**CRK Adapter molecule crk in Homo sapiens (entries 1 to 231 of 925)**

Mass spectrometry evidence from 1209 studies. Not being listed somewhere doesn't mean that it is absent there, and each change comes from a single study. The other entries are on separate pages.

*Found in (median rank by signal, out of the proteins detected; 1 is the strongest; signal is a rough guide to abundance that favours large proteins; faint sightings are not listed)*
• lymph node perfusate — #210 of 1500 (1 study)
• limbal epithelial stem cells — #410 of 4100 (1 study)
• MD55A3 cells — #560 of 7700 (1 study)
• motor cortex — #360 of 3000 (1 study)
• thyroid — #300 of 1900 (1 study)
• jejunal enteroids — #620 of 6700 (1 study)
• medulloblastoma tumor — #690 of 8300 (1 study)
• 2-cell embryo — #660 of 6100 (1 study)
• HCA2 fibroblasts — #380 of 2000 (1 study)
• medulloblastoma — #770 of 7700 (2 studies, 660 to 870)
• cardiac endothelial cells — #800 of 8400 (1 study)
• neural retina — #260 of 810 (1 study)
• HUVEC-CS cells — #710 of 5900 (1 study)
• liver endothelial cells — #860 of 8400 (1 study)
• blood outgrowth endothelial cells — #880 of 8300 (1 study)
• kidney endothelial cells — #890 of 8500 (1 study)
• jejunal mucosa — #800 of 6400 (1 study)
• lung endothelial cells — #930 of 8500 (1 study)
• dental pulp stem cells — #670 of 4400 (1 study)
• germinal vesicle oocytes — #780 of 6000 (1 study)
• telencephalic organoids — #810 of 5900 (1 study)
• brain endothelial cells — #980 of 8500 (1 study)
• hepatocyte-like cells — #620 of 3300 (1 study)
• mitral valve — #610 of 3000 (1 study)
• hCMEC/D3 cells — #840 of 5500 (2 studies, 540 to 1100)
• SGBS preadipocytes — #580 of 2600 (1 study)
• hepatic progenitor cells — #660 of 3400 (1 study)
• COR-L24 cells — #1100 of 8500 (1 study)
• endothelial colony forming cells — #1000 of 8300 (1 study)
• MFM223 and MDA-MB-231 cells — #960 of 6900 (1 study)
• colon cancer cells — #900 of 6100 (1 study)
• A549 cells (Homo sapiens with Influenza A virus) — #1000 of 7100 (4 studies, 780 to 3600)
• epidermis of skin equivalent — #740 of 3700 (1 study)
• A1847 cells — #810 of 4400 (1 study)
• glomeruli — #780 of 3800 (2 studies, 670 to 880)
• striatum — #360 of 840 (1 study)
• lentoid bodies — #1200 of 8700 (1 study)
• cultured adipocytes — #1000 of 6000 (1 study)
• cancer-associated fibroblasts — #1100 of 6700 (2 studies, 940 to 1200)
• jejunal enterocytes — #1000 of 6200 (1 study)
• OECM-1 cells — #1100 of 6700 (1 study)
• synovial fibroblasts — #830 of 4100 (2 studies, 590 to 1100)
• DU145 cells — #1000 of 6200 (2 studies, 750 to 1300)
• cerebellar cortex — #370 of 790 (1 study)
• melanoma — #1100 of 7300 (3 studies, 1100 to 2100)
• Huh1 cells — #1000 of 5900 (2 studies, 940 to 1100)
• intestine — #680 of 2600 (1 study)
• intestinal epithelial cell monolayers — #1000 of 5500 (1 study)
• IMR-90 cells — #1200 of 7500 (1 study)
• giant cell tumor of bone cells — #1100 of 7000 (1 study)
• melanoma tumor — #700 of 2700 (1 study)
• subplate — #390 of 830 (1 study)
• cortical organoids — #950 of 4900 (4 studies, 900 to 1100)
• rectal cancer — #860 of 4000 (1 study)
• LX-2 cells — #1200 of 7300 (2 studies, 1100 to 1200)
• colorectal cancer organoids — #1100 of 6200 (3 studies, 1000 to 2300)
• perirhinal cortex — #970 of 4900 (1 study)
• U251 cells — #1000 of 5400 (3 studies, 720 to 1200)
• bronchial epithelial cells (Homo sapiens with Severe acute respiratory syndrome-related coronavirus) — #1000 of 5400 (1 study)
• double-positive cells — #1100 of 5800 (1 study)
• subcutaneous adipose tissue — #840 of 3600 (2 studies, 500 to 1200)
• bronchial epithelial cells (Homo sapiens with Severe acute respiratory syndrome coronavirus 2) — #1000 of 5400 (1 study)
• neurons — #1100 of 5800 (1 study)
• luminal progenitor cells — #1100 of 5800 (1 study)
• myoblasts (Homo sapiens with Zika virus) — #820 of 3300 (1 study)
• dermal microvascular endothelial cells — #1200 of 6700 (2 studies, 1000 to 1300)
• coronary artery endothelial cells — #890 of 3900 (4 studies, 700 to 1200)
• chorionic villus — #370 of 680 (1 study)
• RERF-LC-KJ cells — #820 of 3300 (1 study)
• cultured breast cell line — #1200 of 6900 (1 study)
• Hep3B2.1-7 cells — #1200 of 6600 (1 study)
• myoblasts — #840 of 3400 (1 study)
• NCH82 cells — #750 of 2600 (1 study)
• HMEC-1 cells — #850 of 3300 (1 study)
• iPSC-derived endothelial cells — #1200 of 6700 (1 study)
• BJ-5ta cells — #1200 of 6400 (1 study)
• LGG275 astrocytoma cells — #1100 of 5300 (1 study)
• cerebellar white matter — #450 of 890 (1 study)
• MDA-MB-436 cells — #610 of 1600 (1 study)
• blastocyst — #1100 of 5800 (1 study)
• brain microvascular endothelial cells — #1000 of 4900 (5 studies, 750 to 1100)
• spinal cord — #430 of 820 (1 study)
• high-grade glioma — #890 of 3500 (2 studies, 480 to 1300)
• teratoma — #890 of 3400 (1 study)
• BLM cells — #1300 of 7700 (1 study)
• osteoblasts — #1300 of 7100 (1 study)
• kidney tubulointerstitium — #1300 of 6800 (1 study)
• infrarenal aorta — #740 of 2300 (1 study)
• HFFF2 cells — #1200 of 6700 (1 study)
• lymph node — #690 of 2000 (1 study)
• MEL202 R625G-DEG cells — #1400 of 7900 (1 study)
• dorsal subventricular zone — #430 of 770 (1 study)
• HFFF2 cells (Homo sapiens with Human betaherpesvirus 5) — #1300 of 6800 (1 study)
• Tig120 fibroblasts — #920 of 3500 (1 study)
• GP2d cells — #1200 of 6200 (1 study)
• HGEK-16 gingival keratinocytes (Homo sapiens with Aggregatibacter aphrophilus) — #910 of 3300 (1 study)
• SW480 and SW620 cells — #960 of 3700 (1 study)
• pancreatic cancer cell lines — #940 of 3500 (1 study)
• medial ganglionic eminence — #440 of 760 (1 study)
• cerebral cortex — #1100 of 4600 (6 studies, 450 to 1700)
• entorhinal cortex — #1100 of 4800 (1 study)
• iPSC-derived retinal pigment epithelium — #1400 of 7600 (1 study)
• A549 cells (Homo sapiens with Severe acute respiratory syndrome coronavirus 2) — #1000 of 4100 (4 studies, 820 to 1200)
• osteosarcoma cells — #1400 of 7100 (1 study)
• H1299 cells — #1400 of 7300 (3 studies, 820 to 1400)
• retinal pigment epithelium — #1400 of 7100 (1 study)
• urothelial cells — #1400 of 7500 (1 study)
• lateral ganglionic eminence — #450 of 770 (1 study)
• trophoblast stem cells — #1200 of 5200 (2 studies, 1100 to 1300)
• aortic endothelial cells — #1300 of 6100 (2 studies, 1000 to 1500)
• urothelial cells (Homo sapiens with BK polyomavirus) — #1400 of 7500 (1 study)
• white matter — #980 of 3600 (3 studies, 900 to 2000)
• podocytes — #810 of 2400 (1 study)
• astrocytes — #1000 of 4000 (3 studies, 770 to 1600)
• ACHN cells — #960 of 3400 (1 study)
• NT2 cells — #1300 of 6100 (2 studies, 1000 to 1500)
• cortical neurons — #770 of 2200 (1 study)
• SK-MEL-147 cells — #1500 of 8000 (1 study)
• 1321N1 cells — #1700 of 11000 (1 study)
• HFF-1 cells — #1100 of 4700 (4 studies, 1100 to 1500)
• dermal lymphatic endothelial cells — #1100 of 4600 (1 study)
• HUVEC — #1300 of 6300 (6 studies, 880 to 1400)
• cortical plate — #840 of 2600 (1 study)
• OVCAR-3 cells — #1300 of 6000 (2 studies, 900 to 1700)
• A549 cells — #1300 of 6300 (28 studies, middle half 1100 to 1700)
• skin dermal-epidermal junction — #510 of 920 (1 study)
• iPSC-derived neuronal cells — #1500 of 7600 (1 study)
• epidermis — #870 of 2600 (1 study)
• pancreatic cancer cells — #1400 of 7000 (2 studies, 1200 to 1700)
• induced neurons — #1300 of 5900 (5 studies, 850 to 1800)
• HGEK-16 gingival keratinocytes (Homo sapiens with Aggregatibacter actinomycetemcomitans) — #980 of 3300 (1 study)
• ChiPS4 cells — #1100 of 3900 (1 study)
• A549-hACE2 cells (Homo sapiens with Severe acute respiratory syndrome coronavirus 2) — #1400 of 6700 (1 study)
• red blood cells — #450 of 690 (2 studies, 300 to 600)
• cardiac fibroblasts — #970 of 3200 (2 studies, 800 to 1100)
• femoral artery — #1000 of 3600 (1 study)
• KURAMOCHI cells — #1200 of 5100 (1 study)
• bone marrow mesenchymal stromal cells — #1200 of 4800 (2 studies)
• U-87 MG cells — #1500 of 7400 (3 studies, 1100 to 2000)
• cartilage chondrocytes — #960 of 3100 (1 study)
• choroid plexus organoids — #1400 of 6300 (1 study)
• olfactory neuroepithelial cells — #940 of 2900 (1 study)
• SH-SY5Y cells — #1500 of 7300 (14 studies, middle half 1200 to 1700)
• A549-hACE2 cells — #1400 of 6700 (1 study)
• glomerulus — #750 of 1800 (4 studies, 620 to 910)
• A549-ACE2 cells (Homo sapiens with Severe acute respiratory syndrome-related coronavirus) — #1300 of 5700 (1 study)
• substantia nigra — #1200 of 5000 (2 studies, 860 to 1600)
• iPSC-derived neurons — #1400 of 6800 (6 studies, 1100 to 2800)
• skin fibroblasts — #1100 of 4100 (9 studies, middle half 1000 to 1700)
• SNU-423 cells — #1400 of 6600 (1 study)
• breast — #1200 of 4200 (4 studies, 830 to 1800)
• MIA PaCa-2 cells — #1300 of 5200 (12 studies, middle half 1200 to 1600)
• brain — #1200 of 4500 (4 studies, 850 to 1600)
• brown adipocytes — #980 of 3100 (1 study)
• renal proximal tubular epithelial cells (Homo sapiens with BK polyomavirus) — #1500 of 7500 (1 study)
• hippocampal graft (Homo sapiens with Mus musculus) — #1600 of 7600 (1 study)
• renal proximal tubular epithelial cells — #1600 of 7500 (1 study)
• iPSC-derived neural cells — #1600 of 8300 (1 study)
• coronary artery smooth muscle cells — #1100 of 3600 (2 studies, 970 to 1200)
• WPMY-1 cells — #1000 of 3100 (1 study)
• OVCAR-8 cells — #1400 of 6000 (3 studies, 750 to 2100)
• neural progenitor cells — #1400 of 5700 (5 studies, 810 to 2900)
• SK-MEL-28 cells — #1900 of 11000 (1 study)
• bronchial epithelial cells — #1100 of 3700 (3 studies, 1100 to 1400)
• SQ20B cells — #1000 of 3200 (1 study)
• BT-474 cells — #1400 of 5800 (4 studies, 770 to 2100)
• bone marrow mesenchymal stem cells — #1100 of 4000 (3 studies, 1100 to 1200)
• Hs68 cells — #620 of 1200 (1 study)
• neuroblastoma cells — #520 of 800 (1 study)
• coronary artery — #540 of 880 (1 study)
• bronchoalveolar lavage fluid — #810 of 2000 (3 studies, 770 to 3200)
• iPSC-derived dopaminergic neurons — #1700 of 8800 (1 study)
• HGEK-16 gingival keratinocytes (Homo sapiens with Aggregatibacter aphrophilus with Aggregatibacter actinomycetemcomitans) — #1100 of 3300 (1 study)
• JSQ-3 cells — #1100 of 3300 (1 study)
• WM239A cells — #1600 of 7200 (1 study)
• ovarian clear cell carcinoma cells — #1500 of 6100 (1 study)
• UM-UC-3 cells — #1200 of 4100 (2 studies, 810 to 1600)
• ECRF24 cells — #1100 of 3300 (1 study)
• kidney cortex — #1500 of 6200 (1 study)
• cholangiocytes — #1600 of 7500 (1 study)
• HepAD38 cells — #1200 of 4400 (1 study)
• MDA-MB-231 cells — #1200 of 4300 (38 studies, middle half 1000 to 1600)
• LM2 cells — #1600 of 7400 (1 study)
• Ewing sarcoma xenograft tumors (Homo sapiens with Mus musculus) — #1400 of 5600 (1 study)
• RD cells (Homo sapiens with Enterovirus A71) — #960 of 2600 (1 study)
• glioblastoma tumor — #1100 of 3100 (1 study)
• anus — #950 of 2600 (1 study)
• KGN cells — #1200 of 4100 (3 studies, 1100 to 1400)
• intestinal organoid monolayers (Homo sapiens with microbial community) — #1500 of 6300 (1 study)
• differentiated neural progenitor cells — #1500 of 5900 (1 study)
• stem cell-derived islets — #1300 of 4700 (1 study)
• internal thoracic artery endothelial cells — #1000 of 3000 (1 study)
• intrahepatic cholangiocarcinoma cell lines — #980 of 2700 (1 study)
• AC16 cells — #1500 of 6500 (2 studies, 1400 to 1600)
• thoracic aorta — #1600 of 6800 (1 study)
• SW480 cells — #1500 of 6500 (9 studies, middle half 1300 to 2500)
• Panc-1 cells — #1400 of 5600 (8 studies, middle half 1300 to 1600)
• bone marrow mesenchymal progenitor cells — #1100 of 3500 (1 study)
• ABC-1 cells — #1100 of 3300 (1 study)
• A375 cells — #1500 of 5900 (14 studies, middle half 1300 to 1900)
• WM-266-4 cells — #950 of 2500 (1 study)
• lung tumor — #1300 of 4700 (5 studies, 880 to 2000)
• LN-18 cells — #910 of 2300 (1 study)
• A549 cells (Homo sapiens with Influenza B virus) — #1400 of 5300 (1 study)
• dermal fibroblasts — #1400 of 5300 (10 studies, middle half 780 to 1600)
• enteroids — #1500 of 6300 (1 study)
• HFF-1 cells (Homo sapiens with Human betaherpesvirus 5) — #1400 of 5100 (1 study)
• KM12SM cells — #1600 of 6700 (1 study)
• SK-N-SH cells (Homo sapiens with Severe acute respiratory syndrome coronavirus 2) — #1300 of 4600 (1 study)
• PNT1A cells — #1400 of 5300 (1 study)
• dermal interstitial fluid — #700 of 1300 (1 study)
• prefrontal cortex — #1400 of 5100 (2 studies, 520 to 2200)
• HK-2 cells (Homo sapiens with Severe acute respiratory syndrome coronavirus 2) — #1300 of 4300 (1 study)
• brainstem — #1200 of 4000 (1 study)
• fibroblasts (Homo sapiens with human cytomegalovirus) — #1600 of 6600 (1 study)
• induced pluripotent stem cells — #1700 of 7300 (18 studies, middle half 1500 to 2100)
• DAOY cells — #1500 of 5900 (2 studies, 1400 to 1600)
• HBEC3-KT cells — #1300 of 4600 (1 study)
• oocytes — #860 of 1900 (1 study)
• PSN1 cells — #1900 of 8900 (1 study)
• ventricular zone — #1000 of 2600 (1 study)
• N/TERT keratinocytes — #1400 of 4700 (1 study)
• Caco-2 cells — #1400 of 4900 (6 studies, 1000 to 1900)
• HMC3 cells — #1800 of 8100 (2 studies, 1100 to 2500)
• articular chondrocytes — #1700 of 7200 (1 study)
• MDA-MB-415 cells — #1300 of 4000 (1 study)
• dentate gyrus — #1400 of 4900 (1 study)
• RPTEC/TERT1 cells — #1200 of 3300 (2 studies, 1100 to 1300)
• endometrium — #1300 of 4000 (1 study)
• cerebral organoids — #1500 of 5400 (9 studies, middle half 1300 to 1700)
• KM12C cells — #1700 of 6800 (1 study)